# Gluconic acid lactone

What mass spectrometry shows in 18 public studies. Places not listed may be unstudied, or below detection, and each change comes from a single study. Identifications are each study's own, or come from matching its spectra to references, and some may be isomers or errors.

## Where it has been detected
* blood plasma (Homo sapiens) | 2 studies
* blood serum (Mus musculus) | 2 studies
* cultured cells (Acinetobacter johnsonii) | 1 study
* cultured cells (Acinetobacter radioresistens) | 1 study
* inflorescence (Arabidopsis thaliana) | 1 study
* leaf (Arabidopsis thaliana) | 1 study
* root (Arabidopsis thaliana) | 1 study
* whole larvae (Centroptilum triangulifer) | 1 study
* whole body (Drosophila melanogaster) | 1 study
* head (Drosophila melanogaster) | 1 study
* blood serum (Homo sapiens) | 1 study
* PC-3 cells (Homo sapiens) | 1 study
* K562 cells (Homo sapiens) | 1 study
* breast milk (Homo sapiens) | 1 study
* urine (Homo sapiens) | 1 study
* cerebellum (Homo sapiens) | 1 study
* inferior temporal gyrus (Homo sapiens) | 1 study
* blood plasma (Mirounga angustirostris) | 1 study
* blood plasma (Mus musculus) | 1 study
* cecal contents (Mus musculus with Clostridium sporogenes) | 1 study
* feces (Mus musculus with Clostridium sporogenes) | 1 study
* urine (Mus musculus) | 1 study
* cecal contents (Mus musculus with Bacteroides thetaiotaomicron with Clostridium sporogenes with Escherichia coli) | 1 study
* cecal contents (Mus musculus with Bacteroides thetaiotaomicron with Clostridium sporogenes with Escherichia coli with Clostridioides difficile) | 1 study
* esophageal epithelium (Rattus norvegicus) | 1 study

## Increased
* type 1 diabetes (hyperglycemic) vs non-diabetic — blood plasma of non-obese diabetic (NOD) mice — 1.7× (n=30)
* trauma patients vs healthy volunteers — serum from adult volunteers vs serum from healthy adult volunteers — 3.1× (n=6)
* 0.1% Kleenol 30 vs untreated — cell-free culture broth of Acinetobacter johnsonii 2P08AA grown in 0.2x M9 medium with 25 µM Fe and ethanol — 29× (n=3)
* 0.1% Kleenol 30 vs untreated — cell-free culture broth of Acinetobacter radioresistens 50v1 grown in 0.2x M9 medium with 25 µM Fe and ethanol — 8.6× (n=3)